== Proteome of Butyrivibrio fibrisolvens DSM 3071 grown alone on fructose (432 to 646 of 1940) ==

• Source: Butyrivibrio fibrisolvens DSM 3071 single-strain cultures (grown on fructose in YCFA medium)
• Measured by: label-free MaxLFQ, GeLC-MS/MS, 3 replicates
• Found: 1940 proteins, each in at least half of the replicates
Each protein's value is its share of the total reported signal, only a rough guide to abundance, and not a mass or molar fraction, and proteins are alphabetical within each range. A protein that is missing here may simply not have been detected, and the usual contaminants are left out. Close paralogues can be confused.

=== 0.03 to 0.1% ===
• SHH02117.1 – hypothetical protein SAMN02745229_00015
• SHH02520.1 – ABC-2 type transport system ATP-binding protein
• SHH04531.1 – hypothetical protein SAMN02745229_00078
• SHH12656.1 – oligoendopeptidase, M3 family
• SHH13428.1 – flotillin
• SHH41145.1 – manganese-dependent inorganic pyrophosphatase
• SHH41887.1 – orotate phosphoribosyltransferase
• SHH45174.1 – L-ascorbate metabolism protein UlaG, beta-lactamase superfamily
• SHH46559.1 – rhamnulose-1-phosphate aldolase
• SHH47599.1 – phosphate:acyl-[acyl carrier protein] acyltransferase
• SHH48736.1 – ribose-phosphate pyrophosphokinase
• SHH48798.1 – GTP-binding protein
• SHH54329.1 – 16S rRNA (cytosine1402-N4)-methyltransferase
• SHH55323.1 – raffinose/stachyose/melibiose transport system substrate-binding protein
• SHH56011.1 – trk system potassium uptake protein TrkA
• SHH66576.1 – 4-deoxy-L-threo-5-hexosulose-uronate ketol-isomerase
• SHH67197.1 – Carbohydrate binding module (family 6)
• SHH70003.1 – hypothetical protein SAMN02745229_00862
• SHH70451.1 – L-ribulose-5-phosphate 4-epimerase
• SHH70512.1 – L-arabinose isomerase
• SHH82445.1 – diaminopimelate decarboxylase
• SHH83840.1 – tryptophan synthase beta chain
• SHH84378.1 – NAD(P)H dehydrogenase (quinone)
• SHH87911.1 – 5-methylthioadenosine/S-adenosylhomocysteine deaminase
• SHH88557.1 – Protein of unknown function
• SHH88914.1 – methylglyoxal synthase
• SHH90525.1 – Polysaccharide deacetylase
• SHI03337.1 – N-acetylneuraminate synthase
• SHI11301.1 – adenylosuccinate lyase
• SHI11573.1 – dipeptidase D
• SHI17354.1 – flagellin
• SHI17607.1 – hypothetical protein SAMN02745229_01871
• SHI22488.1 – hypothetical protein SAMN02745229_02192
• SHI22842.1 – 3-isopropylmalate/(R)-2-methylmalate dehydratase small subunit
• SHI23338.1 – RNA-binding protein
• SHI23347.1 – nicotinate-nucleotide adenylyltransferase
• SHI24346.1 – malate dehydrogenase (oxaloacetate-decarboxylating)
• SHI24356.1 – isocitrate dehydrogenase (NADP)
• SHI24501.1 – phenylalanyl-tRNA synthetase beta subunit
• SHI25149.1 – hypothetical protein SAMN02745229_02405
• SHI26001.1 – Fe-S cluster assembly protein SufB
• SHI26994.1 – SSU ribosomal protein S10P
• SHI27112.1 – protein translocase subunit secY/sec61 alpha
• SHI27793.1 – aspartate-ammonia ligase
• SHI29155.1 – carbohydrate diacid regulator
• SHI29915.1 – trigger factor
• SHI43864.1 – dihydroorotate dehydrogenase electron transfer subunit
• SHI46203.1 – D-methionine transport system substrate-binding protein
• SHI47113.1 – Glycosidase
• SHI52050.1 – UDP-N-acetylmuramate dehydrogenase
• SHI52903.1 – beta-glucosidase
• SHI53666.1 – F-type H+-transporting ATPase subunit epsilon
• SHI55562.1 – alpha-N-arabinofuranosidase
• SHI56639.1 – chromosome partitioning protein
• SHI58472.1 – 1-deoxy-D-xylulose 5-phosphate reductoisomerase
• SHI69635.1 – starch phosphorylase
• SHI70475.1 – XTP/dITP diphosphohydrolase
• SHI72678.1 – two-component system, chemotaxis family, response regulator CheY
• SHI73318.1 – DNA-binding transcriptional activator of the SARP family
• SHI82355.1 – Predicted phospholipase, patatin/cPLA2 family
• SHI83117.1 – Enterochelin esterase
• SHI85400.1 – Putative negative regulator of RcsB-dependent stress response
• SHI90054.1 – UDP-N-acetylmuramoylalanyl-D-glutamate--2,6-diaminopimelate ligase
• SHI91511.1 – Putative TM nitroreductase
• SHI92754.1 – 4-alpha-glucanotransferase
• SHJ01426.1 – polar amino acid transport system ATP-binding protein
• SHJ03314.1 – hypothetical protein SAMN02745229_04003
• SHJ09866.1 – exodeoxyribonuclease-3

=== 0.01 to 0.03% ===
• SHH01657.1 – Uncharacterized protein, UPF0371 family
• SHH02919.1 – dihydroxy-acid dehydratase
• SHH03162.1 – chorismate synthase
• SHH41264.1 – DNA-binding response regulator, LytR/AlgR family
• SHH42285.1 – Uncharacterized conserved protein, DUF1015 family
• SHH42765.1 – ACT domain-containing protein
• SHH43026.1 – nicotinate phosphoribosyltransferase
• SHH43070.1 – NAD+ synthase
• SHH44933.1 – Isopentenyldiphosphate isomerase
• SHH45879.1 – simple sugar transport system ATP-binding protein
• SHH47309.1 – spermidine/putrescine transport system ATP-binding protein
• SHH48055.1 – small subunit ribosomal protein S16
• SHH48091.1 – hypothetical protein SAMN02745229_00543
• SHH48393.1 – ribosome biogenesis GTPase A
• SHH48467.1
• SHH48616.1 – 5'-deoxynucleotidase
• SHH52618.1 – transcriptional regulator, DeoR family
• SHH53993.1 – transcriptional repressor NrdR
• SHH55442.1 – DNA-binding response regulator, OmpR family, contains REC and winged-helix (wHTH) domain
• SHH55478.1 – hypothetical protein SAMN02745229_00656
• SHH58513.1 – beta-glucosidase
• SHH66913.1 – spermidine synthase
• SHH67973.1 – DNA-binding response regulator, OmpR family, contains REC and winged-helix (wHTH) domain
• SHH68108.1 – aminotransferase
• SHH70846.1 – ATP-dependent Clp protease ATP-binding subunit ClpX
• SHH82284.1 – two-component system, chemotaxis family, response regulator CheV
• SHH82384.1 – cyclase
• SHH82556.1 – MoxR-like ATPase
• SHH82920.1 – anthranilate synthase component 1
• SHH82946.1 – anthranilate synthase component 2
• SHH84454.1 – ADP-ribose pyrophosphatase YjhB, NUDIX family
• SHH84669.1 – NAD(P)H-dependent flavin oxidoreductase YrpB, nitropropane dioxygenase family
• SHH85093.1 – putative aldouronate transport system permease protein
• SHH85822.1 – Lysophospholipase L1
• SHH85878.1 – Beta-xylosidase
• SHH89033.1 – 3-dehydroquinate synthase
• SHH94493.1 – hypothetical protein SAMN02745229_01273
• SHI03775.1 – carbamoyl-phosphate synthase large subunit
• SHI03810.1 – dTDP-4-amino-4,6-dideoxygalactose transaminase
• SHI04307.1 – stage V sporulation protein G
• SHI04368.1 – UDP-N-acetylmuramate--alanine ligase
• SHI04511.1 – dCMP deaminase
• SHI04569.1 – L-threonylcarbamoyladenylate synthase
• SHI04586.1 – Spore germination protein YaaH
• SHI10804.1 – glucosamine--fructose-6-phosphate aminotransferase (isomerizing)
• SHI11899.1 – uridine kinase
• SHI11967.1 – protein of unknown function
• SHI12742.1 – Chromosome segregation protein Spo0J, contains ParB-like nuclease domain
• SHI12876.1 – ech hydrogenase subunit C
• SHI13019.1 – capsular exopolysaccharide family
• SHI13875.1 – CTP synthase
• SHI13938.1 – Uncharacterized protein YxjI
• SHI15155.1 – DNA ligase (NAD+)
• SHI15795.1 – glucokinase
• SHI17699.1 – LacI family transcriptional regulator
• SHI17719.1 – histidinol-phosphate aminotransferase
• SHI18556.1 – Beta-lactamase superfamily domain-containing protein
• SHI18727.1 – xylulose-5-phosphate/fructose-6-phosphate phosphoketolase
• SHI20015.1 – Cytidylate kinase
• SHI20526.1 – cell division transport system ATP-binding protein
• SHI20589.1 – putative protease
• SHI20726.1 – ribosomal protein L11 methyltransferase
• SHI20855.1 – hypothetical protein SAMN02745229_02096
• SHI21789.1 – GDSL-like Lipase/Acylhydrolase family protein
• SHI22836.1 – 3-isopropylmalate/(R)-2-methylmalate dehydratase large subunit
• SHI23085.1 – Uncharacterized conserved protein YloU, alkaline shock protein (Asp23) family
• SHI23145.1 – 16S rRNA (guanine966-N2)-methyltransferase
• SHI23166.1 – N-acetylmuramoyl-L-alanine amidase
• SHI24000.1 – DNA-binding response regulator, OmpR family, contains REC and winged-helix (wHTH) domain
• SHI24140.1 – GTP-binding protein Era
• SHI24149.1 – hypothetical protein SAMN02745229_02313
• SHI24225.1 – redox-sensing transcriptional repressor
• SHI24404.1 – prephenate dehydrogenase
• SHI24487.1 – Uncharacterized conserved protein, contains tandem ACT domains
• SHI25359.1 – 23S rRNA (guanosine2251-2'-O)-methyltransferase
• SHI25432.1 – argininosuccinate synthase
• SHI25440.1 – N-acetyl-gamma-glutamyl-phosphate reductase
• SHI25540.1 – glycine hydroxymethyltransferase
• SHI25858.1 – fumarate hydratase subunit alpha
• SHI25876.1 – SCP-2 sterol transfer family protein
• SHI26160.1 – beta-galactosidase
• SHI26310.1 – hypothetical protein SAMN02745229_02554
• SHI26876.1 – preprotein translocase subunit SecA
• SHI27016.1 – large subunit ribosomal protein L2
• SHI27026.1 – large subunit ribosomal protein L22
• SHI27037.1 – large subunit ribosomal protein L16
• SHI27100.1 – large subunit ribosomal protein L30
• SHI27138.1 – small subunit ribosomal protein S13
• SHI27749.1 – reactive intermediate/imine deaminase
• SHI27777.1 – valyl-tRNA synthetase
• SHI27928.1 – Nicotinamidase-related amidase
• SHI27950.1 – Beta-xylosidase, GH43 family
• SHI28472.1 – Glycerophosphoryl diester phosphodiesterase
• SHI28593.1 – ATPase family associated with various cellular activities (AAA)
• SHI29034.1 – methionyl aminopeptidase
• SHI29708.1 – alpha-D-xyloside xylohydrolase
• SHI31303.1 – 4Fe-4S single cluster domain-containing protein
• SHI31401.1 – UDP-glucuronate 4-epimerase
• SHI33166.1 – RmlD substrate binding domain-containing protein
• SHI36110.1 – uncharacterized protein SAMN02745229_02969
• SHI36380.1 – pyrroline-5-carboxylate reductase
• SHI38796.1 – dihydrofolate reductase
• SHI38938.1 – metallo-beta-lactamase family protein
• SHI40302.1 – protein CcmA, bactofilin family
• SHI40490.1 – dihydrodipicolinate reductase
• SHI42133.1 – oligopeptide transport system substrate-binding protein
• SHI43444.1 – endo-1,4-beta-xylanase
• SHI43823.1 – dihydroorotase
• SHI44098.1 – 4-diphosphocytidyl-2-C-methyl-D-erythritol kinase
• SHI46494.1 – 5-(carboxyamino)imidazole ribonucleotide mutase
• SHI46784.1 – hypothetical protein SAMN02745229_03136
• SHI47077.1 – arabinogalactan oligomer / maltooligosaccharide transport system permease protein
• SHI47346.1 – carbamoyl-phosphate synthase small subunit
• SHI48752.1 – Protein of unknown function
• SHI49208.1 – 3-hydroxyacyl-[acyl-carrier-protein] dehydratase
• SHI49958.1 – Nitroreductase
• SHI50159.1 – tRNA (guanine-N7-)-methyltransferase
• SHI53408.1 – F-type H+-transporting ATPase subunit b
• SHI55471.1 – beta-galactosidase
• SHI56063.1 – DNA gyrase subunit B
• SHI56252.1 – chromosomal replication initiator protein
• SHI56425.1 – YidC/Oxa1 family membrane protein insertase
• SHI56946.1 – PhoH-like ATPase
• SHI58092.1 – diguanylate cyclase (GGDEF) domain-containing protein
• SHI59895.1 – transcriptional regulator, ArgR family
• SHI60124.1 – 23S rRNA (uracil-5-)-methyltransferase RumA
• SHI66880.1 – Methyltransferase domain-containing protein
• SHI70739.1 – cellobiose phosphorylase
• SHI71044.1 – methylthioribose-1-phosphate isomerase
• SHI72715.1 – hypothetical protein SAMN02745229_03529
• SHI77667.1 – acetolactate synthase, small subunit
• SHI80579.1 – phosphoserine phosphatase
• SHI82399.1 – xylan 1,4-beta-xylosidase
• SHI83163.1 – hypothetical protein SAMN02745229_03710
• SHI84498.1 – 4-hydroxy-3-methylbut-2-enyl diphosphate reductase
• SHI90332.1 – protein phosphatase
• SHI90616.1 – uridine kinase
• SHI92549.1 – hypothetical protein SAMN02745229_03849
• SHI93694.1 – hypothetical protein SAMN02745229_03863
• SHI96814.1 – chromosome partitioning protein
• SHJ01108.1 – hypothetical protein SAMN02745229_03969
• SHJ03344.1 – aspartate aminotransferase
• SHJ04655.1 – Transglutaminase-like superfamily protein
• SHJ05383.1 – SCP-2 sterol transfer family protein
• SHJ06027.1 – transcriptional attenuator, LytR family
• SHJ09168.1 – Phosphotransferase enzyme family protein
• SHJ11854.1 – methyl-accepting chemotaxis protein